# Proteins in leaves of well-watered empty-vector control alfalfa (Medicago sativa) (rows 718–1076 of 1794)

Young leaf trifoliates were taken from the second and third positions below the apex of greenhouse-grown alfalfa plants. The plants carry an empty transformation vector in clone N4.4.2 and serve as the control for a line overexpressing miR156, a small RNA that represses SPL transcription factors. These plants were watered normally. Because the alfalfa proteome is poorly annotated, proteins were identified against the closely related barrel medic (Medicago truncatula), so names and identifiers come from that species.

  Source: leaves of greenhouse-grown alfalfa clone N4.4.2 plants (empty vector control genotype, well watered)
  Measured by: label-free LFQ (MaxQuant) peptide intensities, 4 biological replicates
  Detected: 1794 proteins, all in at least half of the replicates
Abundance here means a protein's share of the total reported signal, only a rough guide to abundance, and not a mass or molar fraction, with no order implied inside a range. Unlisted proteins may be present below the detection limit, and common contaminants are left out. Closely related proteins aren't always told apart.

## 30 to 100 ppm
  Prefoldin (11405158)
  mannose-1-phosphate guanylyltransferase (11405162)
  Malonyl CoA-acyl carrier transacylase (11405229)
  Fructose-6-phosphate-2-kinase/fructose-2, 6-bisphosphatase (11405954)
  Polyketide cyclase/dehydrase and lipid transporter (11405976)
  Superoxide dismutase [Cu-Zn] (11406426)
  Thioredoxin reductase (11407046)
  Anticodon-binding domain protein (11407143)
  High mobility group (HMG)-box protein (11407325)
  Long-chain acyl-CoA synthetase (11407788)
  mannitol dehydrogenase (11407843)
  Nucleoside diphosphate kinase (11407961)
  Eukaryotic aspartyl protease family protein (11408017)
  Eukaryotic translation initiation factor 3 subunit F (11408201)
  Glutamate decarboxylase (11408278)
  Translation elongation factor EF-2 subunit (11408360)
  Ferredoxin (11408737)
  Transmembrane 9 superfamily member (11408983)
  Protein decapping-like protein (11409116)
  Peroxidase (11410170)
  Zinc finger CCCH domain protein (11410286)
  Aspartokinase-homoserine dehydrogenase (11410334)
  cysteine synthase (11410729)
  Cystathionine beta-synthase (CBS) family protein (11410895)
  Peroxidase (11411032)
  Fumarylacetoacetase (11411049)
  Lethal leaf-spot protein, putative (11411058)
  ERBB-3 BINDING PROTEIN 1 (11411098)
  Import receptor subunit TOM40-like protein (11411167)
  inositol-3-phosphate synthase (11411180)
  Aspartate aminotransferase family protein (11411394)
  60S ribosomal protein L5-2 (11411613)
  aminobutyraldehyde dehydrogenase (11412053)
  Obg-like ATPase 1 (11412443)
  Small ribosomal subunit protein uS9c (11412587)
  peptidylprolyl isomerase (11413096)
  Aldose 1-epimerase (11413122)
  glutathione transferase (11413719)
  ATP citrate synthase (11413900)
  Coatomer subunit gamma (11413931)
  RNA-binding (RRM/RBD/RNP motif) family protein (11413936)
  DnaJ-class molecular chaperone (11414402)
  Expansin (11414762)
  Chlorophyll a-b binding protein, chloroplastic (11414909)
  LRR receptor-like kinase (11415233)
  DNA-binding protein alba protein (11415491)
  Peroxidase (11415635)
  Peroxidase (11415900)
  ATP synthase subunit epsilon, mitochondrial (11416069)
  Protein disulfide-isomerase LQY1 (11416394)
  LL-diaminopimelate aminotransferase (11416415)
  fructose-bisphosphatase (11416430)
  Xaa-Pro aminopeptidase (11416578)
  Eukaryotic translation initiation factor SUI1 (11416614)
  Calreticulin (11416675)
  M50 family peptidase (11416903)
  Phenylcoumaran benzylic ether reductase-like protein Fi1 (11416966)
  signal peptidase I (11417003)
  peptidylprolyl isomerase (11417108)
  GroEL-like chaperone, ATPase (11417778)
  Carbamoyl phosphate synthase arginine-specific large chain, chloroplastic (11418051)
  Mitochondrial import inner membrane translocase subunit (11418085)
  Dynein light chain (11418312)
  Outer envelope pore protein (11418444)
  Carboxypeptidase (11418600)
  Nuclear-pore anchor-like protein (11418624)
  Lipoxygenase (11418914)
  SOUL heme-binding family protein (11419252)
  3-phosphoshikimate 1-carboxyvinyltransferase (11419944)
  Disease-resistance response protein (11420052)
  Acetylornithine deacetylase (11420531)
  N-acyl-aliphatic-L-amino acid amidohydrolase (11420656)
  peptidylprolyl isomerase (11420788)
  Clavaminate synthase-like plant protein (11420967)
  Pinin/SDK/memA protein (11421161)
  Copper chaperone (11421564)
  Aconitate hydratase (11421844)
  Delta-aminolevulinic acid dehydratase (11422203)
  Canopy-like protein (11422510)
  26S proteasome regulatory particle non-ATPase subunit 8 (11422604)
  Tubulin beta chain (11422693)
  phosphoglucomutase (alpha-D-glucose-1,6-bisphosphate-dependent) (11422976)
  Peptidyl-prolyl cis-trans isomerase (11423421)
  Acetyltransferase component of pyruvate dehydrogenase complex (11423972)
  PsbP domain protein (11424008)
  Peroxidase (11424137)
  Lipoxygenase (11424335)
  Glycosyltransferase (11424497)
  glycerol-1-phosphatase (11424725)
  Porin/voltage-dependent anion-selective channel protein (11424728)
  allantoinase (11424917)
  Villin (11425184)
  NADH:ubiquinone reductase (non-electrogenic) (11425374)
  UMP-CMP kinase (11425503)
  Ureidoglycolate hydrolase (11425622)
  Guanosine nucleotide diphosphate dissociation inhibitor (11426138)
  Prohibitin (11426151)
  Ubiquitin carboxyl-terminal hydrolase (11426205)
  Protein disulfide-isomerase (11426406)
  60S ribosomal protein L13 (11426640)
  Acyl carrier protein (11426873)
  Small nuclear ribonucleoprotein Sm D3 (11426884)
  Methylenetetrahydrofolate dehydrogenase (11426920)
  RNA helicase (11427011)
  Cyclin delta-3, putative (11427177)
  ABC transporter-like protein (11428223)
  Translation initiation factor IF-2, chloroplastic (11428353)
  High chlorophyll fluorescence phenotype 173 protein (11428397)
  Peroxidase (11428474)
  Transmembrane 9 superfamily member (11428802)
  DUF3456 domain protein (11428973)
  EF hand calcium-binding family protein (11429162)
  Casein lytic proteinase B3 (11429184)
  Caffeic acid O-methyltransferase (11429472)
  Polyadenylate-binding protein (11429679)
  indole-3-glycerol-phosphate synthase (11429687)
  Xaa-pro aminopeptidase P (11429778)
  alpha-D-xyloside xylohydrolase (11429935)
  glycerol kinase (11430218)
  Complex III subunit II (11431125)
  60S ribosomal L14-like protein (11431211)
  Cysteine proteinase inhibitor (11431251)
  Plant/F20D21-34 protein (11431324)
  Putative glycosyltransferase 39 (11431487)
  Cell division FtsZ-like protein (11431554)
  Syntaxin of plants protein (11431980)
  Putative small monomeric GTPase (11432353)
  Ubiquitin-fold modifier 1 (11432446)
  Glycoside hydrolase family 3 amino-terminal domain protein (11432485)
  UDP-arabinopyranose mutase (11433134)
  Putative WPP domain, leucine-rich repeat domain, L domain-containing protein (11433283)
  NAD(P)-binding rossmann-fold protein (11433504)
  Plant/F18G18-200 protein (11433574)
  Eukaryotic translation initiation factor 3 subunit (11433937)
  Fasciclin-like arabinogalactan protein (11433945)
  Drug resistance transporter-like ABC domain protein (11434035)
  Putative tripeptidyl-peptidase II (11434053)
  Large ribosomal subunit protein eL24 (11434130)
  Aspartic proteinase nepenthesin-like protein (11434231)
  MD-like lipid recognition domain protein/ML domain protein (11434684)
  Carbohydrate-binding-like fold protein (11434792)
  Branched-chain-amino-acid aminotransferase (11434910)
  Inactive shikimate kinase-like protein (11434935)
  Auxin-induced in root cultures protein, putative (11435006)
  Putative nucleotide-binding alpha-beta plait domain-containing protein (11435209)
  chitinase (11435251)
  50S ribosomal protein L19-2 (11435628)
  Transmembrane 9 superfamily member (11435659)
  Mitochondrial import inner membrane translocase subunit (11435963)
  Subtilisin-like serine protease (11435970)
  CHD3-type chromatin-remodeling factor pickle protein (11436035)
  ATP-dependent Clp protease proteolytic subunit (11436233)
  Uncharacterized protein (11436298)
  Putative Heat shock chaperonin-binding, tetratricopeptide-like helical domain-containing protein (11436300)
  Putative transcription factor WD40-like family (11436310)
  protein disulfide-isomerase (11436358)
  Cathepsin B-like cysteine protease (11436390)
  Bacterial long-chain fatty acid CoA synthetase (11436555)
  Sucrose-phosphate synthase (11436613)
  Plasma membrane ATPase (11436640)
  Peptide chain release factor 2 (11436720)
  glutathione transferase (11437047)
  Nascent proteinassociated complex alpha chain (11437347)
  Chlororespiratory reduction protein (11438187)
  26S proteasome regulatory particle non-ATPase subunit 12 (11438262)
  phenylalanine--tRNA ligase (11438534)
  ATP phosphoribosyltransferase (11438625)
  Co-chaperone GrpE family protein (11438918)
  Short-chain dehydrogenase/reductase (11439071)
  Caffeoyl-CoA 3-O-methyltransferase (11439410)
  Pectinesterase (11440079)
  Peroxisomal membrane protein PEX14 (11440188)
  Nodulin-like protein (11440387)
  Adenylosuccinate synthetase, chloroplastic (11440429)
  Peroxidase (11440461)
  V-type proton ATPase subunit a (11440569)
  Lipid transfer protein (11440673)
  Carboxypeptidase (11440727)
  Chalcone-flavonone isomerase family protein (11440740)
  Small ribosomal subunit protein cS22 (11440749)
  Importin subunit alpha (11440778)
  Electron transfer flavoprotein subunit alpha (11440872)
  Bifunctional aspartate aminotransferase and glutamate/aspartate-prephenate aminotransferase (11440930)
  Acyl-CoA thioesterase (11441252)
  CXE carboxylesterase (11441408)
  Adipocyte plasma membrane-associated-like protein (11441543)
  CHUP1-like protein (11442126)
  Pyruvate dehydrogenase E1 component subunit beta (11442185)
  5-methyltetrahydropteroyltriglutamate--homocysteine S-methyltransferase (11442193)
  Putative nitrite reductase [NAD(P)H] small subunit, NirD (11442362)
  ubiquitinyl hydrolase 1 (11443023)
  2-C-methyl-D-erythritol 2,4-cyclodiphosphate synthase (11443066)
  Translocon-associated protein beta family-like protein (11443082)
  Phosphoserine aminotransferase (11443166)
  Beta-adaptin-like protein (11443257)
  Putative NADP-retinol dehydrogenase (11443591)
  Aldo/keto reductase (11443832)
  Divinyl chlorophyllide a 8-vinyl-reductase, chloroplastic (11443863)
  Proteasome subunit alpha type (11444325)
  60S ribosomal protein L27 (11444334)
  Large ribosomal subunit protein uL18c (11444979)
  NAD-dependent epimerase/dehydratase family protein (11444988)
  Plant/T32A16-60 protein (11445197)
  phosphoglucomutase (alpha-D-glucose-1,6-bisphosphate-dependent) (11445217)
  Transmembrane protein, putative (11445313)
  Cytochrome b5-like heme/steroid-binding domain protein (11445694)
  Xylose isomerase (11445818)
  Ras GTPase-activating binding-like protein (11446469)
  NADP-dependent D-sorbitol-6-phosphate dehydrogenase (11446570)
  Kunitz type trypsin inhibitor / Alpha-fucosidase (11446693)
  Photosystem II 10 kDa polypeptide, chloroplastic (11446770)
  Inositol-1-monophosphatase (25480479)
  Nuclear movement family protein (25481856)
  glucan endo-1,3-beta-D-glucosidase (25482127)
  ATP-dependent zinc metalloprotease FTSH protein (25482361)
  Pectate lyase (25483116)
  Fe-S metabolism associated protein SufE (25483152)
  Carboxypeptidase (25483270)
  GTP-binding protein TypA/BipA (25483409)
  DNA-directed RNA polymerase I, II (25483690)
  60S ribosomal L12-like protein (25484005)
  Glutaredoxin C4 (25484173)
  NADH-ubiquinone oxidoreductase 39 kDa subunit (25484198)
  60S ribosomal L23-like protein (25484216)
  2-methyl-6-phytylbenzoquinone methyltransferase (25484476)
  PITH domain plant protein (25484646)
  Acetyltransferase component of pyruvate dehydrogenase complex (25484885)
  Peptidyl-prolyl cis-trans isomerase (25484908)
  Putative small GTPase superfamily, P-loop containing nucleoside triphosphate hydrolase (25484933)
  Dihydrolipoamide acetyltransferase component of pyruvate dehydrogenase complex (25484957)
  50S ribosomal protein L21 (25484971)
  Small ribosomal subunit protein eS1 (25485157)
  Polyadenylate-binding protein RBP47B (25486138)
  Haloacid dehalogenase-like hydrolase (25486288)
  SOUL heme-binding family protein (25486761)
  Sulfurtransferase (25486951)
  NADPH-protochlorophyllide oxidoreductase (25487370)
  MORN domain protein (25487511)
  60S acidic ribosomal protein (25487532)
  Aldo/keto reductase family oxidoreductase (25487536)
  Ribulose bisphosphate carboxylase/oxygenase activase, chloroplastic (25488006)
  4-coumarate--CoA ligase (25488009)
  Putative EGF-like calcium-binding domain, PA domain-containing protein (25488210)
  RNA helicase (25488222)
  CXE carboxylesterase (25488599)
  Glycoside hydrolase family 79 amino-terminal domain protein (25488661)
  ABC-type transport system protein (25488836)
  Pyridoxal phosphate homeostasis protein (25488993)
  leucine--tRNA ligase (25489111)
  DEK carboxy-terminal domain protein (25489146)
  Protein TIC 40, chloroplastic (25489188)
  NADH-ubiquinone reductase complex 1 MLRQ subunit (25489575)
  Enhanced disease susceptibility protein (25489579)
  Thioredoxin M-type protein (25489759)
  Superoxide dismutase (25489848)
  adenine phosphoribosyltransferase (25489954)
  T-complex protein 1 subunit delta (25490054)
  Bark storage-like protein (25490122)
  tryptophan--tRNA ligase (25490146)
  26S proteasome regulatory particle triple-A ATPase protein (25490224)
  Chromosome condensation regulator RCC1 repeat protein (25490253)
  DUF760 family protein (25490298)
  Lipid transfer protein (25491077)
  Eukaryotic translation initiation factor 2 subunit beta (25491107)
  TPR domain protein (25491160)
  Calcium-transporting ATPase (25491279)
  RNA helicase (25491302)
  Alba DNA/RNA-binding protein (25491318)
  DnaJ heat shock family protein (25491447)
  Probable quinone oxidoreductase (25491727)
  Photosystem II 5 kDa protein (25491952)
  Protein transporter Sec31 (25492007)
  Photosystem II biogenesis protein (25492064)
  Photosystem I subunit O (25492256)
  UDP-glucuronate decarboxylase (25492333)
  Eukaryotic translation initiation factor 2c (25492353)
  Carboxypeptidase (25492357)
  Pathogenesis-related thaumatin family protein (25492484)
  Heat shock cognate 70 kDa protein (25492495)
  Dolichyl-diphosphooligosaccharide--protein glycosyltransferase 48 kDa subunit (25492724)
  40S ribosomal protein S6 (25493128)
  peptidylprolyl isomerase (25493451)
  Caffeoyl-CoA 3-O-methyltransferase (25493461)
  60S ribosomal protein L37a-2 (25493576)
  Light harvesting-like protein (25493593)
  Plasma membrane ATPase (25493803)
  Ribosomal protein S8 (25494019)
  Formate dehydrogenase, mitochondrial (25495172)
  Ferredoxin-thioredoxin reductase, catalytic chain (25495243)
  valine--tRNA ligase (25495825)
  5-formyltetrahydrofolate cyclo-ligase (25496155)
  Linker histone H1 and h5 family protein (25496745)
  Elongation factor Tu (EF-Tu) GTP-binding family protein (25496771)
  ABC transporter family F protein PpABCF protein (25497649)
  Nuclear matrix constituent-like protein (25497658)
  GDSL-like lipase/acylhydrolase (25497894)
  Polygalacturonase inhibitor (25497917)
  Histidine biosynthesis hisIE protein (25498966)
  Poly(RC)-binding-like protein (25499691)
  Putative cyanobacterial aminoacyl-tRNA synthetase, CAAD domain, protein CURVATURE THYLAKOID 1 (25499725)
  Large ribosomal subunit protein uL4c (25500064)
  Tryptophan--tRNA ligase, cytoplasmic (25500099)
  glutamate--tRNA ligase (25500188)
  Transmembrane 9 superfamily member (25500446)
  Iron-regulated ABC transporter membrane component SufB (25500528)
  Putative tripeptidyl-peptidase II (25500620)
  Mitogen-activated protein kinase (25500841)
  Potassium efflux antiporter (25500932)
  18 kDa Sin3-associated polypeptide (25500995)
  RW1-like protein, putative (25501749)
  60S acidic ribosomal protein (25501849)
  COP1-interactive protein, putative (25502158)
  Putative ribosomal protein S6 (25502223)
  protein-serine/threonine phosphatase (25502502)
  alpha-amylase (25502785)
  Pro-cathepsin H (CP)
  Cell division FtsZ-like protein (ftsz1)
  Geranylgeranyl pyrophosphate synthase (GGPPS)
  Isoflavone reductase (IFR2)
  ATP synthase subunit alpha (MTR_0002s0550)
  NADH dehydrogenase [ubiquinone] iron-sulfur protein 3 (MTR_0002s0630)
  Benzyl alcohol O-benzoyltransferase (MTR_1g040195)
  Polyketide cyclase/dehydrase and lipid transporter (MTR_1g086340)
  Binding to TOMV RNA 1L (Long form) protein (MTR_1g090773)
  Coatomer subunit delta (MTR_1g111900)
  Acytochrome-C oxidase/electron carrier protein (MTR_2g085045)
  Aspartic proteinase nepenthesin-like protein (MTR_3g014290)
  Molecular chaperone Hsp40/DnaJ family protein (MTR_3g087030)
  Pre-mRNA-splicing factor SF2-like protein (MTR_3g092580)
  Alanine--tRNA ligase (MTR_3g118360)
  RNA recognition motif (MTR_4g005900)
  Putative chromatin target of PRMT1 protein (MTR_4g063557)
  Enoyl-acyl-carrier reductase (MTR_4g074950)
  Uro-adherence factor A, putative (MTR_4g076030)
  Prohibitin (MTR_4g078200)
  RAB GTPase-like protein A2D (MTR_4g099470)
  Hsc70-interacting protein (MTR_4g102390)
  UDP-glucosyltransferase 73B2 (MTR_4g485640)
  RNA recognition motif (MTR_5g029640)
  E1 ubiquitin-activating enzyme (MTR_5g072480)
  Pre-mRNA branch site p14-like protein (MTR_5g089300)
  Tropomyosin-like protein, putative (MTR_5g091710)
  H(+)-transporting two-sector ATPase (MTR_6g055020)
  Small nuclear ribonucleoprotein G (MTR_6g066250)
  Cell wall hydroxyproline-rich glycoprotein (MTR_6g086115)
  Phosphoenolpyruvate phosphomutase (MTR_7g006100)
  Phosphoenolpyruvate carboxylase-like protein (MTR_7g006260)
  Ricin-type beta-trefoil lectin domain protein (MTR_7g085240)
  proline--tRNA ligase (MTR_7g110660)
  Ubiquitin carboxyl-terminal hydrolase (MTR_8g015660)
  NAD(P)-binding rossmann-fold protein (MTR_8g032020)
  Signal recognition particle receptor FtsY (MTR_8g032340)
  Aldehyde dehydrogenase 1 (MTR_8g083520)
  Nucleoside diphosphate kinase (MTR_8g099450)
  Large ribosomal subunit protein uL2cz/uL2cy (rpl2)
  Small ribosomal subunit protein uS4c (rps4)
  Small ribosomal subunit protein uS8c (rps8)
  Temperature-induced lipocalin (TIL)
  H(+)-exporting diphosphatase (VP1)